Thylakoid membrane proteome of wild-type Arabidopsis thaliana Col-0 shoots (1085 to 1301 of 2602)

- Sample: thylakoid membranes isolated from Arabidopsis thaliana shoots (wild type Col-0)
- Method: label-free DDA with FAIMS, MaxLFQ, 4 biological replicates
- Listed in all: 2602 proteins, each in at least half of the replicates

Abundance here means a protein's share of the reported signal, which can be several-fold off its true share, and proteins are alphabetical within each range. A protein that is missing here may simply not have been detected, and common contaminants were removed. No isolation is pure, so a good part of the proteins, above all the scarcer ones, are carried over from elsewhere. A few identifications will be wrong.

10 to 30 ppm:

| Gene | Protein name | Usual location |
| --- | --- | --- |
| AATP2 | ADP,ATP carrier protein 2, chloroplastic | plastid and chloroplast |
| ABC1K7 | Protein ACTIVITY OF BC1 COMPLEX KINASE 7, chloroplastic | plastid and chloroplast |
| ABCB25 | ABC transporter B family member 25, mitochondrial | mitochondrion |
| ABCB26 | ABC transporter B family member 26, chloroplastic | plastid and chloroplast |
| ABCC1 | ABC transporter C family member 1 | vacuole |
| ABCG36 | ABC transporter G family member 36 | cell membrane and Golgi |
| ACA4 | Calcium-transporting ATPase 4, plasma membrane-type | vacuole |
| ACD32.1 | alpha-crystallin domain 32.1 |  |
| ACO2 | Aconitate hydratase 2, mitochondrial | mitochondrion |
| ACO4 | 1-aminocyclopropane-1-carboxylate oxidase 4 |  |
| ACR12 | ACT domain-containing protein ACR12 | plastid and chloroplast |
| AKR2A | Ankyrin repeat domain-containing protein 2A | cytoplasm and nucleus |
| ALDH12A1 | Delta-1-pyrroline-5-carboxylate dehydrogenase 12A1, mitochondrial | mitochondrion |
| ALDH3F1 | Aldehyde dehydrogenase family 3 member F1 |  |
| AMC4 | Metacaspase-4 | cytoplasm and cytosol |
| AOR | NADPH-dependent alkenal/one oxidoreductase, chloroplastic | plastid and chloroplast |
| APK1 | Adenylyl-sulfate kinase 1, chloroplastic | plastid and chloroplast |
| ARC6 | Protein ACCUMULATION AND REPLICATION OF CHLOROPLASTS 6, chloroplastic | plastid and chloroplast |
| ASNAP2 | Alpha-soluble NSF attachment protein 2 | membrane |
| ASP5 | Aspartate aminotransferase, chloroplastic | plastid and chloroplast |
| At1g02150 | Pentatricopeptide repeat-containing protein At1g02150 |  |
| At1g04430 | Probable methyltransferase PMT8 | Golgi |
| At1g12230 | Aldolase superfamily protein |  |
| AT1G29310.1 | SecY protein transport family protein |  |
| At1g29470 | Probable methyltransferase PMT24 | Golgi |
| At1g29670 | GDSL esterase/lipase At1g29670 | secreted |
| At1g30630 | Coatomer subunit epsilon-1 | cytoplasm and Golgi |
| At1g49750 | Leucine-rich repeat (LRR) family protein |  |
| At1g52360 | Coatomer subunit beta'-2 | cytoplasm and Golgi |
| At1g52590 | DCC family protein At1g52590, chloroplastic | plastid and chloroplast |
| At1g55160 | unknown protein |  |
| At1g55280 | Lipase/lipooxygenase, PLAT/LH2 family protein |  |
| At1g55450 | S-adenosyl-L-methionine-dependent methyltransferases superfamily protein |  |
| At1g61730 | Probable transcription factor At1g61730 |  |
| AT1G70770.1 | Protein of unknown function DUF2359, transmembrane |  |
| At1g71240 | Plant protein of unknown function (DUF639) |  |
| At1g73110 | P-loop containing nucleoside triphosphate hydrolases superfamily protein |  |
| At1g73750 | Alpha/beta hydrolase family protein |  |
| At1g76010 | Alba DNA/RNA-binding protein |  |
| At2g21390 | Coatomer subunit alpha-2 | cytoplasm and Golgi |
| At2g33220 | NADH dehydrogenase [ubiquinone] 1 alpha subcomplex subunit 13-B | mitochondrion |
| At2g35605 | SWIB/MDM2 domain superfamily protein |  |
| At2g43630 | FUNCTIONS IN: molecular_function unknown |  |
| At3g01130 | unknown protein |  |
| At3g05625 | Tetratricopeptide repeat (TPR)-like superfamily protein |  |
| At3g06530 | Uncharacterized protein At3g06530 | nucleus and nucleolus |
| At3g08740 | elongation factor P (EF-P) family protein |  |
| At3g11780 | MD-2-related lipid recognition domain-containing protein / ML domain-containing protein |  |
| At3g20820 | Leucine-rich repeat (LRR) family protein |  |
| At3g23300 | Probable methyltransferase PMT1 | Golgi |
| At3g55410 | 2-oxoglutarate dehydrogenase, E1 component |  |
| At3g56460 | GroES-like zinc-binding alcohol dehydrogenase family protein |  |
| At3g58140 | Phenylalanine--tRNA ligase, chloroplastic/mitochondrial | plastid and chloroplast |
| At3g59840 | unknown protein |  |
| At3g60590 | unknown protein |  |
| At4g00165 | Putative lipid-binding protein At4g00165 | secreted |
| At4g02370 | Protein of unknown function, DUF538 |  |
| At4g18030 | Probable methyltransferase PMT14 | Golgi |
| At4g18810 | NAD(P)-binding Rossmann-fold superfamily protein |  |
| At4g24830 | Argininosuccinate synthase, chloroplastic | plastid and chloroplast |
| At4g25290 | DNA photolyases |  |
| At4g27585 | SPFH/Band 7/PHB domain-containing membrane-associated protein family |  |
| At4g29670 | Thioredoxin-like 2-2, chloroplastic | plastid and chloroplast |
| At4g31490 | Coatomer subunit beta-2 | cytoplasm and Golgi |
| At4g33500 | Probable protein phosphatase 2C 62 |  |
| At5g02560 | Probable histone H2A.4 | nucleus and chromosome |
| AT5G08060.1 | unknown protein |  |
| At5g08650 | Translation factor GUF1 homolog, chloroplastic | plastid and chloroplast |
| AT5G13420.1 | Aldolase-type TIM barrel family protein |  |
| At5g14120 | Major facilitator superfamily protein |  |
| At5g19850 | alpha/beta-Hydrolases superfamily protein |  |
| At5g20220 | zinc knuckle (CCHC-type) family protein |  |
| At5g45170 | Haloacid dehalogenase-like hydrolase (HAD) superfamily protein |  |
| At5g47840 | Adenylate kinase 2, chloroplastic | plastid and chloroplast |
| At5g50100 | Uncharacterized protein At5g50100, chloroplastic | plastid and chloroplast |
| At5g52540 | Protein of unknown function (DUF819) |  |
| ATP1 | Probable pterin-4-alpha-carbinolamine dehydratase, chloroplastic | plastid and chloroplast |
| BAM3 | Beta-amylase 3, chloroplastic | plastid and chloroplast |
| BAM6 | Beta-amylase 6 | cytoplasm |
| BIG2 | Brefeldin A-inhibited guanine nucleotide-exchange protein 2 | cytoplasm and cytosol |
| BIG5 | Brefeldin A-inhibited guanine nucleotide-exchange protein 5 | cytoplasm and cytosol |
| BTR1 | Protein BTR1 | cytoplasm |
| CAND7 | Protein CANDIDATE G-PROTEIN COUPLED RECEPTOR 7 | membrane |
| CAP1 | Cyclase-associated protein 1 |  |
| CARB | Carbamoyl phosphate synthase arginine-specific large chain, chloroplastic | plastid and chloroplast |
| CBSDUFCH1 | Putative DUF21 domain-containing protein At3g13070, chloroplastic | plastid and chloroplast |
| CCD1 | Carotenoid 9,10(9',10')-cleavage dioxygenase 1 | cytoplasm |
| CCT1 | Choline-phosphate cytidylyltransferase 1 |  |
| CDC48A | Cell division control protein 48 homolog A | nucleus and cytoplasm |
| CHC1 | Clathrin heavy chain 1 | cytoplasmic vesicle membrane and membrane |
| CLPP2 | ATP-dependent Clp protease proteolytic subunit 2, mitochondrial | mitochondrion |
| CLPR3 | ATP-dependent Clp protease proteolytic subunit-related protein 3, chloroplastic | plastid and chloroplast |
| CLPT2 | ATP-dependent Clp protease ATP-binding subunit CLPT2, chloroplastic | plastid and chloroplast |
| CRR3 | Probable NAD(P)H dehydrogenase subunit CRR3, chloroplastic | plastid and chloroplast |
| CRT2 | Calreticulin-2 | endoplasmic reticulum |
| CYP706A1 | cytochrome P450, family 706, subfamily A, polypeptide 1 |  |
| CYP73A5 | Trans-cinnamate 4-monooxygenase | membrane |
| CYTB5-C | Cytochrome B5 isoform C | endoplasmic reticulum |
| DAP | LL-diaminopimelate aminotransferase, chloroplastic | plastid and chloroplast |
| DRP1A | Phragmoplastin DRP1A | cytoplasm and cytoskeleton |
| DTX44 | Protein DETOXIFICATION 44, chloroplastic | plastid and chloroplast |
| DXS | 1-deoxy-D-xylulose-5-phosphate synthase, chloroplastic | plastid and chloroplast |
| E1 ALPHA | Pyruvate dehydrogenase E1 component subunit alpha-1, mitochondrial | mitochondrion |
| EIF(ISO)4G1 | Eukaryotic translation initiation factor isoform 4G-1 |  |
| ELF5A-2 | Eukaryotic translation initiation factor 5A-2 | cytoplasm and nucleus |
| EMB1241 | Co-chaperone GrpE family protein |  |
| EMB2761 | Threonine--tRNA ligase, chloroplastic/mitochondrial 2 | plastid and chloroplast |
| FAP1 | Fatty-acid-binding protein 1 | plastid and chloroplast |
| FBA5 | Fructose-bisphosphate aldolase 5, cytosolic | cytoplasm and cytosol |
| FER1 | Ferritin-1, chloroplastic | plastid and chloroplast |
| FSD1 | Superoxide dismutase [Fe] 1, chloroplastic | cell membrane and plastid |
| FSD3 | Superoxide dismutase [Fe] 3, chloroplastic | plastid and chloroplast |
| FTSH12 | ATP-dependent zinc metalloprotease FTSH 12, chloroplastic | plastid and chloroplast |
| FTSHI5 | Probable inactive ATP-dependent zinc metalloprotease FTSHI 5, chloroplastic | plastid and chloroplast |
| FUM1 | Fumarate hydratase 1, mitochondrial | mitochondrion |
| GDH2 | Glutamate dehydrogenase 2 | mitochondrion |
| GLB1 | Nitrogen regulatory protein P-II homolog | plastid and chloroplast |
| GLY1 | Glycerol-3-phosphate dehydrogenase [NAD(+)] 2, chloroplastic | plastid and chloroplast |
| GPX6 | Probable phospholipid hydroperoxide glutathione peroxidase 6, mitochondrial | mitochondrion |
| GRF4 | 14-3-3-like protein GF14 phi | nucleus and cytoplasm |
| GRF5 | 14-3-3-like protein GF14 upsilon | cytoplasm and nucleus |
| GRXS14 | Monothiol glutaredoxin-S14, chloroplastic | plastid and chloroplast |
| GRXS15 | Monothiol glutaredoxin-S15, mitochondrial | mitochondrion |
| GSTF2 | Glutathione S-transferase F2 | cytoplasm and cytosol |
| GSTF8 | Glutathione S-transferase F8, chloroplastic | plastid and chloroplast |
| HAT | Zinc finger BED domain-containing protein DAYSLEEPER | nucleus |
| HEMB1 | Delta-aminolevulinic acid dehydratase 1, chloroplastic | plastid and chloroplast |
| HEME2 | Uroporphyrinogen decarboxylase 2, chloroplastic | plastid and chloroplast |
| HMGB4 | High mobility group B protein 4 | nucleus and cytoplasm |
| HON5 | high mobility group A5 |  |
| HP30-2 | Chloroplastic import inner membrane translocase subunit HP30-2 | mitochondrion and plastid |
| HSP90-2 | Heat shock protein 90-2 | cytoplasm |
| HSP90-6 | Heat shock protein 90-6, mitochondrial | mitochondrion |
| IMDH3 | 3-isopropylmalate dehydrogenase 3, chloroplastic | plastid and chloroplast |
| IMPA1 | Importin subunit alpha-1 | nucleus |
| IPMS1 | 2-isopropylmalate synthase 1, chloroplastic | plastid and chloroplast |
| JAL23 | Jacalin-related lectin 23 |  |
| KAS2 | 3-oxoacyl-[acyl-carrier-protein] synthase II, chloroplastic | plastid and chloroplast |
| KCR1 | Very-long-chain 3-oxoacyl-CoA reductase 1 | endoplasmic reticulum |
| KPNB1 | Importin subunit beta-1 | cytoplasm and nucleus |
| LACS6 | Long chain acyl-CoA synthetase 6, peroxisomal | peroxisome and glyoxysome membrane |
| LCAT1 | Lecithin-cholesterol acyltransferase-like 1 | membrane |
| LSMT-L | [Fructose-bisphosphate aldolase]-lysine N-methyltransferase, chloroplastic | plastid and chloroplast |
| LYSA2 | Diaminopimelate decarboxylase 2, chloroplastic | plastid and chloroplast |
| MAP1B | Methionine aminopeptidase 1B, chloroplastic | plastid and chloroplast |
| MDAR5 | Monodehydroascorbate reductase, chloroplastic/mitochondrial | plastid and chloroplast |
| MED12 | Mediator of RNA polymerase II transcription subunit 12 | nucleus |
| MEE40 | Pentatricopeptide repeat-containing protein At3g53700, chloroplastic | plastid and chloroplast |
| MENG | 2-phytyl-1,4-beta-naphthoquinone methyltransferase, chloroplastic | plastid and chloroplast |
| MEX1 | Maltose excess protein 1, chloroplastic | plastid and chloroplast |
| Mge2 | GrpE protein homolog 2, mitochondrial | mitochondrion |
| MLP28 | MLP-like protein 28 |  |
| MORF6 | Multiple organellar RNA editing factor 6, mitochondrial | mitochondrion |
| MPC4 | Mitochondrial pyruvate carrier 4 | mitochondrion |
| MSBP1 | Membrane steroid-binding protein 1 | cell membrane and endosome membrane |
| MSR4 | Peptide methionine sulfoxide reductase A4, chloroplastic | plastid and chloroplast |
| NAGK | Acetylglutamate kinase, chloroplastic | plastid and chloroplast |
| ND5 | NADH-ubiquinone oxidoreductase chain 5 | mitochondrion |
| NIT1 | Nitrilase 1 |  |
| OEP163 | Outer envelope pore protein 16-3, chloroplastic/mitochondrial | plastid and chloroplast |
| OEP21B | Outer envelope pore protein 21B, chloroplastic | plastid and etioplast membrane |
| OEP80 | Outer envelope protein 80, chloroplastic | plastid and chloroplast |
| OST3B | Probable dolichyl-diphosphooligosaccharide--protein glycosyltransferase subunit 3B | endoplasmic reticulum |
| OST48 | Dolichyl-diphosphooligosaccharide--protein glycosyltransferase 48 kDa subunit | endoplasmic reticulum |
| PAE7 | Pectin acetylesterase 7 | secreted and cell wall |
| PAP11 | Probable plastid-lipid-associated protein 11, chloroplastic | plastid and chloroplast |
| PDIL2-1 | Protein disulfide-isomerase like 2-1 | endoplasmic reticulum |
| PEX11B | Peroxisomal membrane protein 11B | peroxisome |
| PEX14 | Peroxisomal membrane protein PEX14 | peroxisome |
| PHB6 | Prohibitin-6, mitochondrial | mitochondrion |
| PHS1 | Alpha-glucan phosphorylase 1 | plastid and chloroplast |
| PHT2-1 | Inorganic phosphate transporter 2-1, chloroplastic | plastid and chloroplast |
| PKP1 | Plastidial pyruvate kinase 1, chloroplastic | plastid and chloroplast |
| POP2 | Gamma-aminobutyrate transaminase POP2, mitochondrial | mitochondrion |
| PPC3-1.2 | Probable protein phosphatase 2C 20 |  |
| PPD7 | PsbP domain-containing protein 7, chloroplastic | plastid and chloroplast |
| PQL3 | PsbQ-like protein 3, chloroplastic | plastid and chloroplast |
| PRIN2 | Protein PLASTID REDOX INSENSITIVE 2, chloroplastic | plastid and chloroplast |
| PRXIIF | Peroxiredoxin-2F, mitochondrial | mitochondrion |
| PTAC13 | plastid transcriptionally active 13 |  |
| PUMP1 | Mitochondrial uncoupling protein 1 | mitochondrion |
| PYRE-F | Uridine 5'-monophosphate synthase |  |
| RABB1B | Ras-related protein RABB1b | cell membrane |
| RABE1D | Ras-related protein RABE1d | Golgi and cell membrane |
| RABG3E | Ras-related protein RABG3e | cell membrane |
| RE | Protein RETICULATA, chloroplastic | plastid and chloroplast |
| REM19 | B3 domain-containing protein REM19 | nucleus |
| RGGC | RGG repeats nuclear RNA binding protein C | nucleus and cytoplasm |
| RHD3 | Protein ROOT HAIR DEFECTIVE 3 | endoplasmic reticulum and Golgi |
| RNJ | Ribonuclease J | plastid and chloroplast |
| RP1 | Pyruvate, phosphate dikinase regulatory protein 1, chloroplastic | plastid and chloroplast |
| RPL14B | Large ribosomal subunit protein eL14y |  |
| RPL27B | Large ribosomal subunit protein eL27y |  |
| RPL32B | Large ribosomal subunit protein eL32y |  |
| RPS10C | Small ribosomal subunit protein eS10x | cytoplasm |
| rps12-A | Small ribosomal subunit protein uS12cz/uS12cy | plastid and chloroplast |
| RPS19A | Small ribosomal subunit protein eS19z |  |
| RTNLB3 | Reticulon-like protein B3 | endoplasmic reticulum and vacuole |
| SAHH1 | Adenosylhomocysteinase 1 |  |
| SCP2 | Sterol carrier protein 2 | peroxisome |
| SDH5 | Succinate dehydrogenase subunit 5, mitochondrial | mitochondrion |
| SEC13A | Protein transport protein SEC13 homolog A | Golgi and endoplasmic reticulum |
| SNAT2 | GCN5-related N-acetyltransferase 1, chloroplastic | plastid and chloroplast |
| SOT18 | Cytosolic sulfotransferase 18 | cytoplasm |
| SSL10 | Protein STRICTOSIDINE SYNTHASE-LIKE 10 | vacuole |
| SSU1 | 3-isopropylmalate dehydratase small subunit 1 | plastid and chloroplast |
| TCTP1 | Translationally-controlled tumor protein 1 | cytoplasm and cytosol |
| TIF3C1 | Eukaryotic translation initiation factor 3 subunit C | cytoplasm |
| TIF3E1 | Eukaryotic translation initiation factor 3 subunit E | cytoplasm and nucleus |
| TMN11 | Transmembrane 9 superfamily member 11 | endosome membrane and Golgi |
| TMN8 | Transmembrane 9 superfamily member 8 | endosome membrane and Golgi |
| TOC34 | Translocase of chloroplast 34, chloroplastic | plastid and chloroplast |
| TPR4 | Tetratricopeptide repeat (TPR)-like superfamily protein |  |
| TS1 | Threonine synthase 1, chloroplastic | plastid and chloroplast |
| TSN1 | Ribonuclease TUDOR 1 | cytoplasm and cytoplasmic granule |
| UP3 | Stress-response A/B barrel domain-containing protein UP3 | peroxisome |
| VHA-B2 | V-type proton ATPase subunit B2 | vacuole |